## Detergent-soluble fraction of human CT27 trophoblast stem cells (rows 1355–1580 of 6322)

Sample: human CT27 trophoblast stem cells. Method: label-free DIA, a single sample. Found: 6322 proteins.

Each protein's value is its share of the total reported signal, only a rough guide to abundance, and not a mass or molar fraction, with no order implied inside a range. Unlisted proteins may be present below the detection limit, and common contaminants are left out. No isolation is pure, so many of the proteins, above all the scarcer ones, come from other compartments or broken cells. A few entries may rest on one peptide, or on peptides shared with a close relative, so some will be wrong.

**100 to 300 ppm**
- ACOX1 – Peroxisomal acyl-coenzyme A oxidase 1 [annotated in: peroxisome]
- ACTL6A – Actin-like protein 6A [annotated in: nucleus]
- ADAM15 – Disintegrin and metalloproteinase domain-containing protein 15 [annotated in: endomembrane system and cell junction]
- ADGRE5 – Adhesion G protein-coupled receptor E5 [annotated in: cell membrane and secreted]
- AGPAT1 – 1-acyl-sn-glycerol-3-phosphate acyltransferase alpha [annotated in: endoplasmic reticulum]
- AK3 – GTP:AMP phosphotransferase AK3, mitochondrial [annotated in: mitochondrion]
- AK4 – Adenylate kinase 4, mitochondrial [annotated in: mitochondrion]
- AKR1B1 – Aldo-keto reductase family 1 member B1 [annotated in: cytoplasm]
- ALG5 – Dolichyl-phosphate beta-glucosyltransferase [annotated in: endoplasmic reticulum]
- APEH – Acylamino-acid-releasing enzyme [annotated in: cytoplasm]
- ARCN1 – Coatomer subunit delta [annotated in: cytoplasm and Golgi]
- ARFGAP1 – ADP-ribosylation factor GTPase-activating protein 1 [annotated in: cytoplasm and Golgi]
- ARHGDIB – Rho GDP-dissociation inhibitor 2 [annotated in: cytoplasm and cytosol]
- ARL8B – ADP-ribosylation factor-like protein 8B [annotated in: late endosome membrane and lysosome]
- ARRB1 – Beta-arrestin-1 [annotated in: cytoplasm and nucleus]
- ATP13A1 – Endoplasmic reticulum transmembrane helix translocase [annotated in: endoplasmic reticulum]
- ATP6AP2 – Renin receptor [annotated in: endoplasmic reticulum and lysosome]
- ATXN2L – Ataxin-2-like protein [annotated in: membrane and cytoplasm]
- BCAT2 – Branched-chain-amino-acid aminotransferase, mitochondrial [annotated in: mitochondrion]
- BTF3 – Transcription factor BTF3 [annotated in: cytoplasm and nucleus]
- C11orf98 – Uncharacterized protein C11orf98
- C6orf132 – Uncharacterized protein C6orf132
- CARS1 – Cysteine--tRNA ligase, cytoplasmic [annotated in: cytoplasm]
- CAVIN1 – Caveolae-associated protein 1 [annotated in: membrane and caveola]
- CBR4 – 3-oxoacyl-[acyl-carrier-protein] reductase [annotated in: mitochondrion]
- CDC73 – Parafibromin [annotated in: nucleus]
- CDH3 – Cadherin-3 [annotated in: cell membrane]
- CDIPT – CDP-diacylglycerol--inositol 3-phosphatidyltransferase [annotated in: endoplasmic reticulum and cell membrane]
- CDKAL1 – Threonylcarbamoyladenosine tRNA methylthiotransferase [annotated in: endoplasmic reticulum]
- CERS2 – Ceramide synthase 2 [annotated in: endoplasmic reticulum]
- CFL2 – Cofilin-2 [annotated in: nucleus and cytoplasm]
- CGN – Cingulin [annotated in: cell junction and tight junction]
- CHORDC1 – Cysteine and histidine-rich domain-containing protein 1
- CKAP5 – Cytoskeleton-associated protein 5 [annotated in: cytoplasm and cytoskeleton]
- CLPB – Mitochondrial disaggregase [annotated in: mitochondrion]
- CLUH – Clustered mitochondria protein homolog [annotated in: cytoplasm and cytoplasmic granule]
- CMC2 – COX assembly mitochondrial protein 2 homolog [annotated in: mitochondrion]
- COX7A2L – Cytochrome c oxidase subunit 7A2-like, mitochondrial [annotated in: mitochondrion]
- CPAP – Centrosomal P4.1-associated protein [annotated in: cytoplasm and cytoskeleton]
- CPD – Carboxypeptidase D [annotated in: cell membrane]
- CPNE3 – Copine-3 [annotated in: nucleus and cytoplasm]
- CTR9 – RNA polymerase-associated protein CTR9 homolog [annotated in: nucleus]
- CYP51A1 – Lanosterol 14-alpha demethylase [annotated in: endoplasmic reticulum and microsome membrane]
- DCTPP1 – dCTP pyrophosphatase 1 [annotated in: mitochondrion and nucleus]
- DDX18 – ATP-dependent RNA helicase DDX18 [annotated in: nucleus and nucleolus]
- DFFA – DNA fragmentation factor subunit alpha [annotated in: cytoplasm]
- DHRS7 – Dehydrogenase/reductase SDR family member 7 [annotated in: endoplasmic reticulum]
- DHX30 – ATP-dependent RNA helicase DHX30 [annotated in: cytoplasm and mitochondrion]
- DKC1 – H/ACA ribonucleoprotein complex subunit DKC1 [annotated in: nucleus and nucleolus]
- DNAJC19 – Mitochondrial import inner membrane translocase subunit TIM14 [annotated in: mitochondrion]
- DPM1 – Dolichol-phosphate mannosyltransferase subunit 1 [annotated in: endoplasmic reticulum]
- DPYSL2 – Dihydropyrimidinase-related protein 2 [annotated in: cytoplasm and cytosol]
- ECSIT – Evolutionarily conserved signaling intermediate in Toll pathway, mitochondrial [annotated in: cytoplasm and nucleus]
- EDC4 – Enhancer of mRNA-decapping protein 4 [annotated in: cytoplasm and p-body]
- EIF2A – Eukaryotic translation initiation factor 2A
- EIF2S3 – Eukaryotic translation initiation factor 2 subunit 3 [annotated in: cytoplasm and cytosol]
- EIF5B – Eukaryotic translation initiation factor 5B [annotated in: cytoplasm]
- EMC10 – ER membrane protein complex subunit 10 [annotated in: endoplasmic reticulum and secreted]
- ERGIC1 – Endoplasmic reticulum-Golgi intermediate compartment protein 1 [annotated in: endoplasmic reticulum and Golgi]
- ERVH48-1 – Suppressyn [annotated in: secreted]
- EXOSC6 – Exosome complex component MTR3 [annotated in: cytoplasm and nucleus]
- FARSB – Phenylalanine--tRNA ligase beta subunit [annotated in: cytoplasm]
- FTSJ3 – pre-rRNA 2'-O-ribose RNA methyltransferase FTSJ3 [annotated in: nucleus and nucleolus]
- FUBP3 – Far upstream element-binding protein 3 [annotated in: nucleus]
- G3BP2 – Ras GTPase-activating protein-binding protein 2 [annotated in: cytoplasm and stress granule]
- GLA – Alpha-galactosidase A [annotated in: lysosome]
- GLG1 – Golgi apparatus protein 1 [annotated in: Golgi and cytoplasm]
- GNAI1 – Guanine nucleotide-binding protein G(i) subunit alpha-1 [annotated in: nucleus and cytoplasm]
- GNAQ – Guanine nucleotide-binding protein G(q) subunit alpha [annotated in: cell membrane and Golgi]
- GNAS – Guanine nucleotide-binding protein G(s) subunit alpha isoforms XLas [annotated in: cell membrane and apical cell membrane]
- GOLGA7 – Golgin subfamily A member 7 [annotated in: Golgi]
- GOLM1 – Golgi membrane protein 1 [annotated in: Golgi]
- GPI – Glucose-6-phosphate isomerase [annotated in: cytoplasm and secreted]
- GPX8 – Probable glutathione peroxidase 8 [annotated in: membrane]
- GSTO1 – Glutathione S-transferase omega-1 [annotated in: cytoplasm and cytosol]
- HCCS – Holocytochrome c-type synthase [annotated in: mitochondrion and membrane]
- HEXA – Beta-hexosaminidase subunit alpha [annotated in: lysosome]
- HIBCH – 3-hydroxyisobutyryl-CoA hydrolase, mitochondrial [annotated in: mitochondrion]
- HLA-C – HLA class I histocompatibility antigen, C alpha chain [annotated in: cell membrane and endoplasmic reticulum]
- HNRNPH2 – Heterogeneous nuclear ribonucleoprotein H2 [annotated in: nucleus and nucleoplasm]
- HPCAL1 – Hippocalcin-like protein 1 [annotated in: membrane]
- HYPK – Huntingtin-interacting protein K [annotated in: nucleus and cytoplasm]
- IDE – Insulin-degrading enzyme [annotated in: cytoplasm and cytosol]
- ISCA2 – Iron-sulfur cluster assembly 2 homolog, mitochondrial [annotated in: mitochondrion]
- KGD4 – Alpha-ketoglutarate dehydrogenase component 4 [annotated in: mitochondrion]
- KIF22 – Kinesin-like protein KIF22 [annotated in: nucleus and cytoplasm]
- KIF5B – Kinesin-1 heavy chain [annotated in: cytoplasm and cytoskeleton]
- LDLR – Low-density lipoprotein receptor [annotated in: cell membrane and membrane]
- LEO1 – RNA polymerase-associated protein LEO1 [annotated in: nucleus]
- LIN28B – Protein lin-28 homolog B [annotated in: nucleus and nucleolus]
- LRRC47 – Leucine-rich repeat-containing protein 47
- LSM4 – U6 snRNA-associated Sm-like protein LSm4 [annotated in: nucleus]
- LYPLA1 – Acyl-protein thioesterase 1 [annotated in: cytoplasm and cell membrane]
- M6PR – Cation-dependent mannose-6-phosphate receptor [annotated in: lysosome]
- MACROD1 – ADP-ribose glycohydrolase MACROD1 [annotated in: nucleus]
- MAT2A – S-adenosylmethionine synthase isoform type-2
- MCAM – Cell surface glycoprotein MUC18 [annotated in: membrane]
- MCAT – Malonyl-CoA-acyl carrier protein transacylase, mitochondrial [annotated in: mitochondrion]
- MCM2 – DNA replication licensing factor MCM2 [annotated in: nucleus and chromosome]
- MCM3 – DNA replication licensing factor MCM3 [annotated in: nucleus and chromosome]
- MCM4 – DNA replication licensing factor MCM4 [annotated in: nucleus and chromosome]
- MCM7 – DNA replication licensing factor MCM7 [annotated in: nucleus and chromosome]
- ME2 – NAD-dependent malic enzyme, mitochondrial [annotated in: mitochondrion]
- MFN1 – Mitofusin-1 [annotated in: mitochondrion and cytoplasm]
- MFSD10 – Major facilitator superfamily domain-containing protein 10 [annotated in: nucleus and cell membrane]
- MPHOSPH10 – U3 small nucleolar ribonucleoprotein protein MPP10 [annotated in: nucleus and nucleolus]
- MRM3 – rRNA methyltransferase 3, mitochondrial [annotated in: mitochondrion]
- MRPL39 – Large ribosomal subunit protein mL39 [annotated in: mitochondrion]
- MRPL4 – Large ribosomal subunit protein uL4m [annotated in: mitochondrion]
- MRPL41 – Large ribosomal subunit protein mL41 [annotated in: mitochondrion]
- MRPL45 – Large ribosomal subunit protein mL45 [annotated in: mitochondrion]
- MRPL47 – Large ribosomal subunit protein uL29m [annotated in: mitochondrion]
- MRPS11 – Small ribosomal subunit protein uS11m [annotated in: mitochondrion]
- MRPS12 – Small ribosomal subunit protein uS12m [annotated in: mitochondrion]
- MRPS15 – Small ribosomal subunit protein uS15m [annotated in: mitochondrion]
- MRPS2 – Small ribosomal subunit protein uS2m [annotated in: mitochondrion]
- MRRF – Ribosome-recycling factor, mitochondrial [annotated in: mitochondrion]
- MRTO4 – mRNA turnover protein 4 homolog [annotated in: nucleus and nucleolus]
- MSI2 – RNA-binding protein Musashi homolog 2 [annotated in: cytoplasm]
- MT-ATP6 – ATP synthase F(0) complex subunit a [annotated in: mitochondrion]
- MT-ATP8 – ATP synthase F(0) complex subunit 8 [annotated in: mitochondrion]
- MTA2 – Metastasis-associated protein MTA2 [annotated in: nucleus]
- MYO1D – Unconventional myosin-Id [annotated in: cytoplasm and perikaryon]
- NAPA – Alpha-soluble NSF attachment protein [annotated in: cell membrane]
- NAPG – Gamma-soluble NSF attachment protein [annotated in: membrane and Golgi]
- NDUFA10 – NADH dehydrogenase [ubiquinone] 1 alpha subcomplex subunit 10, mitochondrial [annotated in: mitochondrion]
- NDUFB1 – NADH dehydrogenase [ubiquinone] 1 beta subcomplex subunit 1 [annotated in: mitochondrion]
- NDUFB3 – NADH dehydrogenase [ubiquinone] 1 beta subcomplex subunit 3 [annotated in: mitochondrion]
- NDUFC2 – NADH dehydrogenase [ubiquinone] 1 subunit C2 [annotated in: mitochondrion]
- NDUFS6 – NADH dehydrogenase [ubiquinone] iron-sulfur protein 6, mitochondrial [annotated in: mitochondrion]
- NHP2 – H/ACA ribonucleoprotein complex subunit 2 [annotated in: nucleus and nucleolus]
- NOC4L – Nucleolar complex protein 4 homolog [annotated in: nucleus and nucleolus]
- NOP53 – Ribosome biogenesis protein NOP53 [annotated in: nucleus and nucleolus]
- NUP58 – Nucleoporin p58/p45 [annotated in: nucleus and nuclear pore complex]
- OSTF1 – Osteoclast-stimulating factor 1 [annotated in: cytoplasm]
- PAM16 – Mitochondrial import inner membrane translocase subunit TIM16 [annotated in: mitochondrion]
- PC – Pyruvate carboxylase, mitochondrial [annotated in: mitochondrion]
- PDHX – Pyruvate dehydrogenase protein X component, mitochondrial [annotated in: mitochondrion]
- PDIA5 – Protein disulfide-isomerase A5 [annotated in: endoplasmic reticulum]
- PFDN6 – Prefoldin subunit 6
- PLGRKT – Plasminogen receptor (KT) [annotated in: cell membrane]
- PLOD3 – Multifunctional procollagen lysine hydroxylase and glycosyltransferase LH3 [annotated in: rough endoplasmic reticulum and endoplasmic reticulum]
- POFUT1 – GDP-fucose protein O-fucosyltransferase 1 [annotated in: endoplasmic reticulum]
- POLR2F – DNA-directed RNA polymerases I, II, and III subunit RPABC2 [annotated in: nucleus and nucleolus]
- POLR2I – DNA-directed RNA polymerase II subunit RPB9 [annotated in: nucleus and nucleolus]
- PPP1R12A – Protein phosphatase 1 regulatory subunit 12A [annotated in: cytoplasm and cytoskeleton]
- PRKAR2A – cAMP-dependent protein kinase type II-alpha regulatory subunit [annotated in: cytoplasm and cell membrane]
- PRMT1 – Protein arginine N-methyltransferase 1 [annotated in: nucleus and nucleoplasm]
- PRMT5 – Protein arginine N-methyltransferase 5 [annotated in: cytoplasm and nucleus]
- PRPF40A – Pre-mRNA-processing factor 40 homolog A [annotated in: nucleus]
- PRPF8 – Pre-mRNA-processing-splicing factor 8 [annotated in: nucleus]
- PSMA4 – Proteasome subunit alpha type-4 [annotated in: cytoplasm and nucleus]
- PSMA6 – Proteasome subunit alpha type-6 [annotated in: cytoplasm and nucleus]
- PSMB3 – Proteasome subunit beta type-3 [annotated in: cytoplasm and nucleus]
- PSMB4 – Proteasome subunit beta type-4 [annotated in: cytoplasm and nucleus]
- PSMD9 – 26S proteasome non-ATPase regulatory subunit 9
- PUS1 – Pseudouridylate synthase 1 homolog [annotated in: mitochondrion and nucleus]
- PVR – Poliovirus receptor [annotated in: cell membrane and secreted]
- QKI – KH domain-containing RNA-binding protein QKI [annotated in: nucleus and cytoplasm]
- RAB25 – Ras-related protein Rab-25 [annotated in: cell membrane and cytoplasmic vesicle]
- RABAC1 – Prenylated Rab acceptor protein 1 [annotated in: cell membrane and cytoplasm]
- RAD50 – DNA repair protein RAD50 [annotated in: nucleus and chromosome]
- RALB – Ras-related protein Ral-B [annotated in: cell membrane and midbody]
- RAP2B – Ras-related protein Rap-2b [annotated in: recycling endosome membrane]
- RBM4 – RNA-binding protein 4 [annotated in: nucleus and nucleolus]
- RFC1 – Replication factor C subunit 1 [annotated in: nucleus]
- RGPD4 – RanBP2-like and GRIP domain-containing protein 4
- RHOG – Rho-related GTP-binding protein RhoG [annotated in: cell membrane]
- RNF185 – E3 ubiquitin-protein ligase RNF185 [annotated in: mitochondrion and endoplasmic reticulum]
- RPL36A – Large ribosomal subunit protein eL42 [annotated in: cytoplasm]
- RPRD1B – Regulation of nuclear pre-mRNA domain-containing protein 1B [annotated in: nucleus]
- RPS27L – Ribosomal protein eS27-like
- RRP9 – U3 small nucleolar RNA-interacting protein 2 [annotated in: nucleus and nucleolus]
- RTRAF – RNA transcription, translation and transport factor protein [annotated in: nucleus and cytoplasm]
- SAMHD1 – Deoxynucleoside triphosphate triphosphohydrolase SAMHD1 [annotated in: nucleus and chromosome]
- SART1 – U4/U6.U5 tri-snRNP-associated protein 1 [annotated in: nucleus]
- SCAF4 – SR-related and CTD-associated factor 4 [annotated in: nucleus]
- SCAMP1 – Secretory carrier-associated membrane protein 1 [annotated in: Golgi and recycling endosome membrane]
- SCCPDH – Saccharopine dehydrogenase-like oxidoreductase
- SDC4 – Syndecan-4 [annotated in: membrane and secreted]
- SEC24C – Protein transport protein Sec24C [annotated in: cytoplasmic vesicle and copii-coated vesicle membrane]
- SEC31A – Protein transport protein Sec31A [annotated in: cytoplasm and cytoplasmic vesicle]
- SELENOI – Ethanolaminephosphotransferase 1 [annotated in: endoplasmic reticulum]
- SGTA – Small glutamine-rich tetratricopeptide repeat-containing protein alpha [annotated in: cytoplasm and nucleus]
- SH3BGRL3 – SH3 domain-binding glutamic acid-rich-like protein 3 [annotated in: cytoplasm and cytosol]
- SHTN1 – Shootin-1 [annotated in: perikaryon and cell projection]
- SIL1 – Nucleotide exchange factor SIL1 [annotated in: endoplasmic reticulum]
- SLC31A1 – High affinity copper uptake protein 1 [annotated in: cell membrane and early endosome membrane]
- SMC1A – Structural maintenance of chromosomes protein 1A [annotated in: nucleus and chromosome]
- SMIM20 – Small integral membrane protein 20 [annotated in: mitochondrion and secreted]
- SNRPD3 – Small nuclear ribonucleoprotein Sm D3 [annotated in: cytoplasm and cytosol]
- SOAT1 – Sterol O-acyltransferase 1 [annotated in: endoplasmic reticulum]
- SPCS3 – Signal peptidase complex subunit 3 [annotated in: endoplasmic reticulum]
- SPINT2 – Kunitz-type protease inhibitor 2 [annotated in: cell membrane and cytoplasm]
- SQSTM1 – Sequestosome-1 [annotated in: cytoplasmic vesicle and autophagosome]
- SRM – Spermidine synthase
- SRP54 – Signal recognition particle subunit SRP54 [annotated in: nucleus and cytoplasm]
- SRP72 – Signal recognition particle subunit SRP72 [annotated in: cytoplasm and endoplasmic reticulum]
- SRRM1 – Serine/arginine repetitive matrix protein 1 [annotated in: nucleus]
- STX8 – Syntaxin-8 [annotated in: membrane]
- STXBP2 – Syntaxin-binding protein 2
- SUCLG2 – Succinate--CoA ligase [GDP-forming] subunit beta, mitochondrial [annotated in: mitochondrion]
- SUMF2 – Inactive C-alpha-formylglycine-generating enzyme 2 [annotated in: endoplasmic reticulum]
- TBRG4 – FAST kinase domain-containing protein 4 [annotated in: mitochondrion]
- TCERG1 – Transcription elongation regulator 1 [annotated in: nucleus]
- TIAL1 – Nucleolysin TIAR [annotated in: nucleus and cytoplasm]
- TIMM22 – Mitochondrial import inner membrane translocase subunit Tim22 [annotated in: mitochondrion]
- TM9SF4 – Transmembrane 9 superfamily member 4 [annotated in: membrane and Golgi]
- TMEM214 – Transmembrane protein 214 [annotated in: endoplasmic reticulum]
- TMEM97 – Sigma intracellular receptor 2 [annotated in: rough endoplasmic reticulum membrane and nucleus]
- TMX3 – Protein disulfide-isomerase TMX3 [annotated in: endoplasmic reticulum]
- TOMM5 – Mitochondrial import receptor subunit TOM5 homolog [annotated in: mitochondrion]
- TOR1AIP2 – Torsin-1A-interacting protein 2 [annotated in: endoplasmic reticulum and nucleus]
- TPP1 – Tripeptidyl-peptidase 1 [annotated in: lysosome and melanosome]
- TRMT10C – tRNA methyltransferase 10 homolog C [annotated in: mitochondrion]
- TST – Thiosulfate sulfurtransferase [annotated in: mitochondrion]
- USO1 – General vesicular transport factor p115 [annotated in: cytoplasm and cytosol]
- USP14 – Ubiquitin carboxyl-terminal hydrolase 14 [annotated in: cytoplasm and cell membrane]
- VPS35 – Vacuolar protein sorting-associated protein 35 [annotated in: cytoplasm and membrane]
- WASF2 – Actin-binding protein WASF2 [annotated in: cytoplasm and cytoskeleton]
- XPNPEP1 – Xaa-Pro aminopeptidase 1 [annotated in: cytoplasm and cytosol]
- YARS2 – Tyrosine--tRNA ligase, mitochondrial [annotated in: mitochondrion]
- YES1 – Tyrosine-protein kinase Yes [annotated in: cell membrane and cytoplasm]
- YIPF5 – Protein YIPF5 [annotated in: endoplasmic reticulum and Golgi]
- ZC3H11A – Zinc finger CCCH domain-containing protein 11A [annotated in: nucleus]
- ZC3HAV1 – Zinc finger CCCH-type antiviral protein 1 [annotated in: cytoplasm and nucleus]